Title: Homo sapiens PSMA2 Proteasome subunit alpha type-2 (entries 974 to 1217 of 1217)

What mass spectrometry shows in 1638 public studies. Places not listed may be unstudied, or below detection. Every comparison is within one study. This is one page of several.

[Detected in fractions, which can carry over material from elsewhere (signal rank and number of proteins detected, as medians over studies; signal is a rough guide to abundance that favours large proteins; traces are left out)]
• ascites, extracellular vesicles  #360 of 2400 (2 studies, 250 to 480)
• PANC-1 cells, culture medium  #360 of 2200 (2 studies, 360 to 370)
• naive pluripotent stem cells, chromatin  #580 of 5600 (1 study)
• iPSC-derived astrocytes, extracellular vesicles  #470 of 3600 (1 study)
• U2OS cells, microtubule-enriched residue  #420 of 2800 (1 study)
• keratinocytes, culture medium  #290 of 1400 (2 studies, 210 to 380)
• HCT116 cells, cytoplasm  #430 of 3000 (2 studies, 310 to 550)
• endometrial tumor, extracellular vesicles  #240 of 900 (1 study)
• middle frontal gyrus, membranes  #340 of 1700 (1 study)
• 16HBE14o- cells, extracellular vesicles  #240 of 830 (1 study)
• 1411H cells, culture medium  #260 of 990 (1 study)
• A549 cells, late endosomes (Homo sapiens with Influenza A virus)  #710 of 7200 (1 study)
• SUIT-2 cells, culture medium  #370 of 1900 (1 study)
• liver, microsomes  #520 of 3800 (1 study)
• fibroblasts, cytosol (Homo sapiens with Murine respirovirus)  #650 of 5900 (1 study)
• primary hepatocytes, culture medium  #250 of 870 (1 study)
• kidney organoids, cellular fraction  #550 of 4100 (1 study)
• KM12L4a cells, culture medium  #450 of 2700 (1 study)
• HaCaT cells, culture medium  #300 of 1200 (2 studies, 220 to 380)
• monocyte-derived macrophages, culture medium  #260 of 930 (1 study)
• iPSC-derived astrocytes, extracellular vesicles (Homo sapiens with JC polyomavirus)  #520 of 3600 (1 study)
• fibroblasts, cytosol  #680 of 6100 (1 study)
• virions (Human betaherpesvirus 5 with Homo sapiens)  #460 of 2800 (1 study)
• JEG-3 cells, extracellular vesicles  #360 of 1600 (1 study)
• neutrophils, cytosol  #350 of 1500 (1 study)
• HepG2 cells, culture medium  #300 of 1100 (1 study)
• neuroblastoma tumoroids, culture medium  #310 of 1200 (1 study)
• stem cells from human exfoliated deciduous teeth, culture medium  #410 of 2100 (1 study)
• HEK293 cells, soluble fraction  #600 of 4300 (1 study)
• MDA-MB-231 cells, sheddome supernatant  #410 of 2100 (1 study)
• SiHa cells, cytoplasm  #420 of 2200 (1 study)
• NB-EBC1 cells, plasma membrane  #640 of 5000 (1 study)
• IMR-5 cells, plasma membrane  #630 of 4500 (1 study)
• seminal plasma, extracellular vesicles  #440 of 2200 (1 study)
• MDA-MB-231 cells, nucleus  #640 of 4600 (1 study)
• MDA-MB-231 cells, culture medium  #490 of 2700 (3 studies, 490 to 600)
• blood plasma, depleted of abundant proteins  #480 of 2600 (2 studies, 170 to 800)
• iPSC-derived motor neurons, synaptosomes  #550 of 3300 (1 study)
• foreskin fibroblasts, nucleus  #640 of 4500 (1 study)
• mesenchymal stromal cells, extracellular vesicles  #450 of 2200 (1 study)
• A431 cells, culture medium  #330 of 1100 (1 study)
• HEK293 cells, nucleus  #340 of 1200 (1 study)
• AsPC-1 cells, culture medium  #370 of 1300 (1 study)
• Jurkat cells, SMA-resistant membranes  #390 of 1500 (1 study)
• pancreatic cancer stem cells, culture medium  #380 of 1400 (1 study)
• pancreatic cancer cells, culture medium  #370 of 1300 (1 study)
• foreskin fibroblasts, cytoplasm  #790 of 5900 (1 study)
• MDA-MB-468 cells, culture medium  #510 of 2400 (1 study)
• brain microvascular endothelial cells, extracellular vesicles  #400 of 1500 (1 study)
• bone marrow mesenchymal stromal cells, culture medium  #460 of 1900 (1 study)
• myotubes, culture medium  #520 of 2500 (1 study)
• blood plasma, extracellular vesicles  #440 of 1700 (2 studies, 240 to 640)
• HCT116 cells, nucleus  #620 of 3500 (3 studies, 460 to 1400)
• HL-60 cells, SMA-resistant membranes  #390 of 1400 (1 study)
• HIPEC cells, extracellular vesicles (Homo sapiens with Human betaherpesvirus 5)  #500 of 2300 (1 study)
• nasal epithelial cells, mucus  #680 of 4000 (1 study)
• fetal cortex cerebroids, cellular CHAPS-soluble fraction  #560 of 2700 (1 study)
• pancreatic cancer cell lines, nucleus  #580 of 2800 (1 study)
• bronchial epithelial cells, mucus  #690 of 4000 (1 study)
• HS-5 cells, culture medium  #490 of 1900 (1 study)
• brain, sarkosyl-insoluble fraction  #560 of 2500 (1 study)
• HBEC34-KT cells, culture medium  #820 of 5000 (1 study)
• HCT116 cells, membranes  #710 of 3800 (1 study)
• angular gyrus, sarkosyl-insoluble fraction  #1000 of 7500 (1 study)
• U2OS cells, mitochondrial membranes  #720 of 3600 (1 study)
• HEK293F cells, nucleus  #860 of 5100 (1 study)
• urine, extracellular vesicles  #500 of 1700 (1 study)
• MCF-7 cells, extracellular vesicles  #560 of 2100 (3 studies, 280 to 780)
• colorectal cancer organoids, culture medium  #740 of 3700 (1 study)
• retina, lysis buffer extract  #820 of 4400 (1 study)
• RPE1 cells, DNA-protein cross-links  #590 of 2200 (1 study)
• trophectoderm stem cells, extracellular vesicles  #620 of 2300 (1 study)
• pancreatic cancer cell lines, cell surface  #810 of 3600 (1 study)
• fibroblasts, mitochondria-enriched membranes  #750 of 3100 (1 study)
• neuroblastoma xenograft, plasma membrane  #900 of 4300 (1 study)
• A549 cells, culture medium  #740 of 2900 (2 studies, 310 to 1200)
• HT-29 cells, extracellular vesicles  #680 of 2300 (1 study)
• A549 cells, early endosomes (Homo sapiens with Influenza A virus)  #1200 of 7400 (1 study)
• retina, RIPA buffer extract  #980 of 4600 (1 study)
• SH-SY5Y cells, plasma membrane  #990 of 4600 (1 study)
• Expi293F cells, extracellular vesicles  #780 of 2900 (1 study)
• NLF cells, plasma membrane  #980 of 4300 (1 study)
• NBL-S cells, plasma membrane  #1100 of 4800 (1 study)
• 16HBE14o- cells, microvesicles (Homo sapiens with Mycobacteroides abscessus)  #1100 of 4500 (1 study)
• AMO-1 cells, cell surface  #960 of 3400 (1 study)
• SK-N-AS cells, plasma membrane  #1100 of 4400 (1 study)
• K562 cells, NP-40-soluble fraction  #1300 of 5400 (1 study)
• HEK293 cells, nucleoplasm  #1200 of 4000 (1 study)
• SK-N-BE(2)-C cells, plasma membrane  #1300 of 4900 (1 study)
• fibroblasts, nucleus  #1800 of 6600 (1 study)
• fibroblasts, nucleus (Homo sapiens with Murine respirovirus)  #1900 of 6600 (1 study)
• engineered vascular tissue, ECM-enriched extract (guanidine)  #2200 of 7800 (1 study)

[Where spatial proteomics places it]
• proteasome  U2OS cells, Flp-In 293 cells, HEK293 cells, iPSC-CMs, CFBE41o- cells, A549 cells
• cytoplasm  MRC-5 cells, fibroblasts

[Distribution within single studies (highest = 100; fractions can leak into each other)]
• SD-1 cells 100, SET-2 cells 90, HEL92.1.7 cells 86, PL-21 cells 84, down to ML-2 cells 25
• COR-L24 cells 100, TT cells 58, SU.86.86 cells 56, KYSE-270 cells 33
• SK-BR-3 cells membranes 100, PNT2 cells membranes 79, Caco-2 cells membranes 17
• K562 cells 100, A431 cells 51, Jurkat cells 47, NCI-H2030 cells 44, down to BLM cells 28
• MIA PaCa-2 cells 100, Panc 10.05 cells 95, SW1990 cells 87, AsPC-1 cells 85, down to HPAC cells 52
• GIN31 cells 100, GIN8 cells 61, astrocytes 36, GIN28 cells 35
• fractions of neural stem cells: cytosol 100, whole 84, nucleus 24
• fractions of DiFi cells: heavy extracellular vesicles 100, non-vesicular fraction 61, extracellular vesicles 6
• fractions of HEK293T cells: microsomes 100, whole 57, REEP5-positive ER membrane vesicles 36
• fractions of HEK293T cells: microsomes 100, SEC61b-positive ER membrane vesicles 60, whole 51
• fractions of MDA-MB-231 cells: large extracellular vesicles 100, blebbisomes 88, motile vesicles 73, small extracellular vesicles 32

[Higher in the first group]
• PeS-9 (4 µM, 48 h) vs DMSO vehicle, in human 22Rv1 prostate cancer cells: 1.7× (n=3)
• term vs second trimester gestation, in extracellular vesicles isolated from human amniotic fluid: 2.4× (n=6)
• EBV infection (28 days) vs uninfected, in primary B cells isolated from human peripheral blood and cultured: 1.4× (n=3)
• COVID-19 patients vs healthy controls, in high-abundance-protein-depleted serum from adult humans: 1.8× (n=7)
• SARS-CoV-2 infection (24 h) vs mock, in human Calu-3 cells: 1.4× (n=3)
• day 70 vs day 0 of differentiation, in human cerebral organoids derived from stem cells: 1.3× (n=4)
• day 120 vs day 0 of differentiation, in human cerebral organoids derived from stem cells: 1.4× (n=4)
• subarachnoid hemorrhage vs control, in cerebrospinal fluid from human patients: 2.7× (n=4)
• interferon gamma (600 ng/ml, 48 h) vs DMSO vehicle control, in colorectal cancer patient-derived organoid cells expanded in culture: 1.7× (n=3)
• 3D bioreactor vs 2D plate culture, exomeres, in conditioned medium of human DiFi colorectal cancer cells: 2× (n=3)
• heat shock vs control, in crude chromatin fraction of human HEK293 cells: 5.3× (n=3)
• heat shock followed by recovery vs control, in crude chromatin fraction of human HEK293 cells: 4.3× (n=3)
• Httex1 72Q vs Httex1 16Q, in urea-soluble insoluble fraction of human HEK293 cells transfected with huntingtin exon 1 constructs: 4.1× (n=3)
• Httex1 72Q-GFP vs GFP alone, in urea-soluble insoluble fraction of human HEK293 cells transfected with huntingtin exon 1 constructs: 9.5× (n=3)
• MG132 vs untreated, in wild type, in mitochondria isolated from human HEK293 cells: 1.9× (n=3)
• MG132 vs DMSO in cysteine-free medium, in human HEK293T cells: 1.9× (n=4)
• Inflachromene (5 days) vs untreated, in proliferative early-passage human IMR90 lung fibroblasts: 1.6× (n=3)
• IFNγ plus LPS (48 h) vs untreated, in macrophages differentiated from human induced pluripotent stem cells: 1.6× (n=3)
• day 14 of neuronal differentiation vs undifferentiated iPSCs, in human KOLF2.1J iPSCs differentiated into neurons in culture: 1.6× (n=5)
• ATP6V1E1 knockdown vs non-targeting control, in lysosomes isolated by Lyso-IP from human K562 CRISPRi cells (total lysosomal extract): 1.6× (n=3)
• MALAT1 knockdown vs negative control, in human LM3 hepatocellular carcinoma cells: 1.7× (n=3)
• MDA-MB-231 triple-negative breast cancer cells vs non-tumorigenic MCF-10A cells, in human MDA-MB-231 breast cancer cells vs human MCF-10A breast epithelial cells: 1.5× (n=9)
• WEHI-092 (6 h) vs DMSO, in human MDA-MB-231 breast cancer cells: 2.1× (n=5)
• formalin-fixed paraffin-embedded vs fresh frozen preservation, in WHO grade I meningioma tumour tissue from patients: 2.2× (n=8)
• 100 nM crenolanib vs DMSO control, in extracellular vesicles secreted by human MOLM-14 acute myeloid leukemia cells: 1.5× (n=3)
• 10 nM crenolanib plus 50 nM HPI-1 vs DMSO control, in extracellular vesicles secreted by human MOLM-14 acute myeloid leukemia cells: 1.5× (n=3)
• IGF1 supplementation vs none, day 3 of differentiation, in primary human myotubes differentiated in culture from skeletal muscle myoblasts in serum-free medium: 2.6× (n=4)
• IGF1 supplementation vs none, day 5 of differentiation, in primary human myotubes differentiated in culture from skeletal muscle myoblasts in serum-free medium: 2.8× (n=4)
• IGF1 supplementation vs none, day 7 of differentiation, in primary human myotubes differentiated in culture from skeletal muscle myoblasts in serum-free medium: 2.4× (n=4)
• IGF1 supplementation vs none, day 8 of differentiation, in primary human myotubes differentiated in culture from skeletal muscle myoblasts in serum-free medium: 2.4× (n=4); this study has 4 more such comparisons
• abrocitinib 4 weeks vs before treatment, lesional skin, in skin tape strips from adults with moderate-to-severe atopic dermatitis, abrocitinib arm: 1.9× (n=11)
• postoperative leakage vs no leakage, day 1 after surgery, in postoperative abdominal drain fluid from patients after pancreatic surgery: 1.6× (n=14)
• postoperative leakage vs no leakage, day 3 after surgery, in postoperative abdominal drain fluid from patients after pancreatic surgery: 1.7× (n=14)
• TNF plus cycloheximide (4 h) vs before treatment, in culture supernatant of human THP-1 cells: 1.5× (n=4)
• H2O2 (20 min) vs untreated, in chromatin fraction of human U2OS cells: 1.5× (n=4)

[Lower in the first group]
• 22Rv1 prostate cancer cells vs benign RWPE-1 cells, both in MEM, in human 22Rv1 prostate cancer cells vs human RWPE-1 benign prostate epithelial cells: 1.7× (n=3)
• dBET6-resistant vs parental, in human A1847 ovarian cancer cells: 2.2× (n=4)
• thalidomide-degrader-resistant vs parental, in human A1847 ovarian cancer cells: 1.8× (n=4)
• 4 months after COVID-19 vs acute phase, in serum from human adults depleted of abundant proteins: 4× (n=16)
• adipogenic differentiation (14 days) vs undifferentiated, in human bone marrow-derived mesenchymal stromal cells expanded in culture: 1.7× (n=5)
• paraquat (100 µM, 24 h) vs untreated, in primary human brain microvascular endothelial cells: 1.7× (n=3)
• wild-type anastellin (30 µM, 24 h) vs untreated, in conditioned basal media from primary human coronary artery smooth muscle cells: 1.9× (n=3)
• cortical organoids (IDMA medium) vs undifferentiated iPSCs, in 10-week cortical organoids differentiated from human induced pluripotent stem cells vs human induced pluripotent stem cells (UCLiOO017-A-1 line): 2× (n=3)
• cortical organoids (BrainPhys medium) vs undifferentiated iPSCs, in 10-week cortical organoids differentiated from human induced pluripotent stem cells vs human induced pluripotent stem cells (UCLiOO017-A-1 line): 3× (n=3)
• STM METTL3 inhibitor vs DMSO, in secreted proteins in conditioned medium of cultured human cells: 2.5× (n=4)
• WEHI-092 (10 µM, 6 h) vs DMSO, in human DLD-1 colorectal cancer cells: 1.6× (n=5)
• WEHI-092 (6 h) vs DMSO, in human DLD-1 colorectal adenocarcinoma cells: 1.6× (n=5)
• TSPAN3 overexpression vs CD63 overexpression, in extracellular vesicles from human HEK-293T cells: 1.5× (n=3)
• LYSET knockout vs wild type, in lysosomes purified from human HEK293T cells: 1.7× (n=3)
• narciclasine (24 h) vs DMSO, in human HMC3 microglial cells: 2× (n=3)
• Torin2 (24 h) vs DMSO, in human HMC3 microglial cells: 1.6× (n=3)
• day 2 vs day 0 of neuronal differentiation, in H9 human embryonic stem cells differentiating into induced neurons by NGN2 induction: 1.3× (n=2)
• day 6 vs day 0 of neuronal differentiation, in H9 human embryonic stem cells differentiating into induced neurons by NGN2 induction: 1.4× (n=2)
• day 13 of differentiation vs day 0 iPSCs, in human Ff-I01 iPSCs differentiated into hepatocyte-like cells in 2D culture: 1.4× (n=3)
• day 17 of differentiation vs day 0 iPSCs, in human Ff-I01 iPSCs differentiated into hepatocyte-like cells in 2D culture: 2× (n=2)
• day 21 of differentiation vs day 0 iPSCs, in human Ff-I01 iPSCs differentiated into hepatocyte-like cells in 2D culture: 1.6× (n=3)
• TGF-β1 (48 h) vs untreated, in culture medium of human kidney PDGFRβ+ mesenchymal cells: 1.3× (n=3)
• differentiation day 4 (96 h) vs proliferating myoblasts (day -1), in immortalized human KM155C25 skeletal muscle satellite cells: 1.3× (n=3)
• hepatocellular carcinoma tumor vs adjacent non-tumor tissue, in liver tissue from patients with hepatocellular carcinoma: 1.7× (n=124)
• M2 macrophages vs monocytes, in monocyte-derived myeloid cells from healthy human blood donors vs monocytes from healthy human blood donors: 1.8× (n=3)
• prostate cancer (all five grades pooled) vs benign prostatic hyperplasia, in prostate tissue from men after radical prostatectomy: 3.1× (n=5)
• blood frozen at -80 °C for 21 days vs fresh, ultracentrifuged vesicles, in erythrocyte membrane vesicles from human donor erythrocytes, purified by ultracentrifugation on a citrate cushion: 11× (n=3)
• day 18 vs day 0 of neuronal induction, 3D culture, in human ReNcell neural stem cells differentiated into neurons: 1.6× (n=2)
• 1 month after non-surgical periodontal treatment vs before treatment, in saliva of adults with stage III grade C periodontitis: 1.7× (n=10)
• 500 nM decitabine vs untreated, in human SKOV3-IP1 ovarian cancer cells: 2.1× (n=3)
• Sertoli cell only syndrome vs obstructive azoospermia with normal spermatogenesis, in formalin-fixed paraffin-embedded testis biopsies from men with azoospermia: 1.9× (n=9)
• TNF plus Smac mimetic plus IDN-6556 (3 h) vs untreated, in culture supernatant of human U937 cells: 2.8× (n=4)

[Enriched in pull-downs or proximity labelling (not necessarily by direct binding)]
• FLAG-RSK3 pull-down vs empty FLAG vector pull-down, in anti-FLAG pull-downs from human 293GP cells: quantified only in FLAG-RSK3 (n=3)
• anti-PPP4R3B vs IgG, control shRNA, in immunoprecipitates from human 59M ovarian cancer cells: 11× (n=3)
• anti-PPP4R3B vs IgG, CT45 shRNA, in immunoprecipitates from human 59M ovarian cancer cells: 14× (n=6)
• extracellular vesicles vs conditioned medium, in extracellular vesicles from primary human adipose-derived stem/stromal cells cultured in serum-free medium vs conditioned medium of primary human adipose-derived stem/stromal cells cultured in serum-free medium: 3.4× (n=3)
• Sid bait pull-down vs resin without bait, untreated cells, in Sid-bait resin pull-downs from human cultured cells: quantified only in untreated, Sid (n=3)
• TXNDC15-GFP pull-down vs control IP, in GFP pull-downs from human cultured epithelial cells: 15× (n=2)
• PSMB4-tagged pull-down vs untagged wild-type control, not crosslinked, in streptavidin pull-downs from human HCT116 cells: 400× (n=3)
• RPN11-tag pull-down vs untagged wild-type control, both crosslinked, in streptavidin pull-downs from human HCT116 cells: 180× (n=2)
• RPN11-biotin pull-down vs untagged wild-type control, not crosslinked, in streptavidin pull-downs from human HCT116 cells: 210× (n=2)
• RPN1-biotin pull-down vs untagged wild-type control, not cross-linked, in streptavidin pull-downs from human HCT116 cells: 590× (n=2)
• biotin-tagged PSMB4 pull-down vs untagged wild-type control, both crosslinked, in streptavidin pull-downs from in situ SDA-photo-crosslinked human HCT116 cells: 140× (n=3)
• ubiquitin bait vs empty beads, in affinity enrichments from human HEK293 cell extracts: 5× (n=3)
• nsp1-BioID2 pull-down vs BioID2-HA control pull-down, in streptavidin pull-downs of biotinylated proteins from human HEK293 cells expressing BioID2 fusions: quantified only in nsp1-BioID2 (n=2)
• PSMA4-miniTurbo pull-down vs miniTurbo-only control pull-down, both untreated, in streptavidin pull-downs of biotinylated proteins from human HEK293 (Flp-In T-REx) cells expressing PSMA4-miniTurbo vs streptavidin pull-downs of biotinylated proteins from human HEK293 (Flp-In T-REx) cells expressing miniTurbo alone: 35× (n=4)
• hydroxylamine-treated (S-palmitoylated protein enrichment) vs no hydroxylamine control, in acyl-biotin exchange streptavidin pull-downs from human HEK293 cells: 7.4× (n=4)
• HA-ACKR3 pull-down vs empty plasmid mock pull-down, in anti-HA pull-downs from human HEK293T cells transiently transfected with plasmid: 19× (n=3)
• mature ISG15 bait vs eDHFR bait, both with interferon-α for 24 h, in anti-FLAG Virotrap particle pull-downs from human HEK293T cells: 4.2× (n=4)
• non-conjugatable ISG15 bait vs eDHFR bait, both with interferon-α for 24 h, in anti-FLAG Virotrap particle pull-downs from human HEK293T cells: 4.2× (n=4)
• ISG15 precursor bait vs eDHFR bait, both with interferon-α for 24 h, in anti-FLAG Virotrap particle pull-downs from human HEK293T cells: 3.2× (n=4)
• ubiquitin pull-down vs empty beads, in Strep-Tactin pull-downs from human HEK293T cell lysate: 5.8× (n=3)
• Strep-tagged ubiquitin pull-down vs empty beads, in Strep-Tactin pull-downs from human HEK293T whole cell extract: 14× (n=3)
• TMEM192-3xHA vs TMEM192-2xFLAG IP, in parental cells, in lysosome immunoprecipitations from human 293T cells expressing tagged TMEM192: quantified only in PAR HA LysoIP (n=4)
• PSMA4-BirA* pull-down vs BirA* alone, in streptavidin pull-downs from human HEK293T (Flp-In T-REx 293) cells with tetracycline-induced expression of the biotin ligase BirA*, grown with biotin: 68× (n=4)
• PSMC2-BirA* pull-down vs BirA* alone, in streptavidin pull-downs from human HEK293T (Flp-In T-REx 293) cells with tetracycline-induced expression of the biotin ligase BirA*, grown with biotin: 4.7× (n=4)
• BioID-Myc-EYA4 pull-down vs BioID-Myc alone, in streptavidin pull-downs of biotinylated proteins from human HEK293T cells expressing BioID-Myc constructs: 2.6× (n=4)
• alk-16 labelling vs DMSO, both hydroxylamine eluted, in click chemistry streptavidin pull-downs (hydroxylamine eluted) from human HEK293T cells: 2.3× (n=3)
• GPER1-APEX2 proximity labelling vs APEX2-NES control, in streptavidin pull-downs of biotinylated proteins from human HEK293T cells transiently expressing APEX2 fusion proteins: 3.2× (n=3)
• GPER1-APEX2 with estradiol vs APEX2-NES control, in streptavidin pull-downs of biotinylated proteins from human HEK293T cells transiently expressing APEX2 fusion proteins: 3× (n=3)
• TOMM22-FLAG pull-down vs empty vector pull-down, in anti-FLAG pull-downs from mitochondria of human HEK293T cells: 3.3× (n=4)
• HBc-HA pull-down vs empty vector control pull-down, in anti-HA pull-downs from human HepG2-NTCP cells transfected with empty vector or HA-tagged hepatitis B virus core protein: 8× (n=3)
• GFP-PRICKLE1 pull-down vs GFP alone, in anti-GFP pull-downs from human MDA-MB-231 breast cancer cells stably expressing GFP or GFP-PRICKLE1: quantified only in GFP-PRICKLE1 (n=2)
• surface-biotinylated capture vs control capture, hypoxia, in streptavidin pull-downs from patient-derived glioblastoma culture U3017MG: quantified only in Surface hypoxia (n=3)
• TwinStrep-CCT5 pull-down vs mock translation, in StrepTactin pull-downs from in vitro translation reactions in rabbit reticulocyte lysate: 2.2× (n=3)
• UVC-irradiated EdU-labelled vs UVC-irradiated unlabelled, in anti-EdU/streptavidin pull-downs of repaired chromatin from hTert-immortalised human skin fibroblasts: 2.6× (n=3)
• MX2-TurboID fusion vs TurboID released from MX2 (T2A control), no interferon, in streptavidin pull-downs of biotinylated proteins from human U87-MG cells expressing doxycycline-induced MX2 constructs with TurboID: 2.3× (n=4)
• MX2-TurboID fusion vs TurboID released from MX2 (T2A control), both infected with HSV-1, in streptavidin pull-downs of biotinylated proteins from human U87-MG cells expressing doxycycline-induced MX2 constructs with TurboID: 2.2× (n=4)
• Myc-PKC alpha D463H pull-down vs empty vector pull-down, in anti-Myc pull-downs from human U87MG glioblastoma cells transfected with Myc-tagged PKC alpha constructs: 2.5× (n=3)

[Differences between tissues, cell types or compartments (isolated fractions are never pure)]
• late vs early endosomes, infected without amphotericin B, in Homo sapiens A549 cells: 2.1× higher (n=3)
• adipocyte-fraction EVs vs stromal vascular fraction EVs, in Homo sapiens extracellular vesicles: 1.7× lower (n=11)
• density fraction 4 (endo-lysosomal-enriched EVs) vs fraction 1 (plasma membrane-enriched EVs), in extracellular vesicles isolated by density gradient from postmortem brain tissue of individuals with Alzheimer's disease: 1.7× lower (n=8)
• density fraction 7 (mitochondria-enriched EVs) vs fraction 4 (endo-lysosomal-enriched EVs), in extracellular vesicles isolated by density gradient from postmortem brain tissue of individuals with Alzheimer's disease: 1.9× lower (n=8)
• density fraction 8 vs fraction 1, in extracellular vesicles isolated by density gradient from postmortem brain tissue of individuals with Alzheimer's disease: 2× lower (n=5)
• immune-enriched vs tumor-enriched cellular neighborhood, in archival FFPE triple-negative breast cancer tissue, laser-microdissected cellular neighborhoods: 1.6× higher (n=4)
• CAF secretome vs colorectal cancer cell secretome, in Homo sapiens culture medium: 1.5× lower (n=9)
• P3 subpopulation vs unfractionated bulk sEVs, in Homo sapiens cardiac progenitor cells extracellular vesicles: quantified only in P3 smallest (n=4)
• nucleus vs cytosol, resting cells, in Homo sapiens CD4+ T cells: 2.6× lower (n=3)
• membrane/organelle fraction vs cytosol, resting cells, in Homo sapiens CD4+ T cells: 1.7× lower (n=3)
• nucleus vs cytoplasm in mock-infected cells, in Homo sapiens cultured cells: 6.4× lower (n=4)
• cultured fibroblasts vs cultured keratinocytes, in Homo sapiens: 2.1× higher (n=5)
• exomeres vs extracellular vesicle pellet, 2D culture, in conditioned medium of human DiFi colorectal cancer cells: 2.9× higher (n=3)
• supermeres vs extracellular vesicle pellet, 2D culture, in conditioned medium of human DiFi colorectal cancer cells: 7.2× lower (n=3)
• exomeres vs extracellular vesicle pellet, 3D culture, in conditioned medium of human DiFi colorectal cancer cells: 3.3× higher (n=3)
• supermeres vs extracellular vesicle pellet, 3D culture, in conditioned medium of human DiFi colorectal cancer cells: 3.8× lower (n=3); this study has 2 more such comparisons
• nuclear vs cytoplasmic fraction, mock-infected, in Homo sapiens foreskin fibroblasts: 1.6× higher (n=3)
• nuclear fraction vs cytoplasmic fraction, in Homo sapiens HEK293F cells: 2.7× lower (n=4)
• microsomes vs cell lysate, in human HEK293T cells expressing cleavable epitope-tagged REEP5: 1.7× higher (n=3)
• microsomes vs cell lysate, in human HEK293T cells expressing cleavable epitope-tagged SEC61b: 1.7× higher (n=3)
• MoVes vs small EVs, in extracellular vesicles from human MDA-MB-231 breast cancer cells: 2.3× higher (n=3)
• extracellular vesicle fraction vs soluble factor fraction, in serum-free conditioned medium of human MRC5 lung fibroblasts: 4.2× lower (n=5)
• nucleus vs whole cell input, in human neural stem cells: 2.9× lower (n=4)
• nucleus vs cytosol, in human neural stem cells: 3.9× lower (n=4)
• PC3 vs 22RV1 cells, both vehicle controls in full medium, in Homo sapiens: 1.5× higher (n=2)
• small extracellular vesicles vs cell lysate, in human SW480 colorectal cancer cells: 1.7× lower (n=3)
• large extracellular vesicles vs cell lysate, in human SW480 colorectal cancer cells: 1.5× lower (n=3)
• small extracellular vesicles vs cell lysate, in human SW620 colorectal cancer cells: 3.7× lower (n=3)
• large extracellular vesicles vs cell lysate, in human SW620 colorectal cancer cells: 2.1× lower (n=3)
• small membrane-bound remnants vs cell lysate, in human SW620 colorectal cancer cells: 1.9× lower (n=3)

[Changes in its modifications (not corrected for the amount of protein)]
• S14 phosphorylation (P25787): 30 min anti-IgM stimulation vs unstimulated, both with DMSO solvent, in human BL-2 Burkitt lymphoma cells: 1.7× lower (n=2)
• S14 phosphorylation (P25787): DYRK1A(WT)-SFB overexpression vs parental, in human RPE-1 retinal pigment epithelial cells: 1.5× lower (n=4)
• Y101 tyrosine phosphorylation (P25787): CSK inhibitor (15 min) vs DMSO, in human DOHH2 B-cell lymphoma cells: 1.7× lower (n=3)
• Y101 phosphotyrosine (P25787): ETC-159 (56 h) vs vehicle, in orthotopic xenograft tumours of human HPAF-II pancreatic cancer cells in NSG mice: 13× higher (n=5)
• Y76 phosphorylation (P25787): regorafenib, selumetinib, vemurafenib and GDC-0994 combination vs vehicle, in human SW620 colorectal carcinoma cells: 1.9× higher (n=2)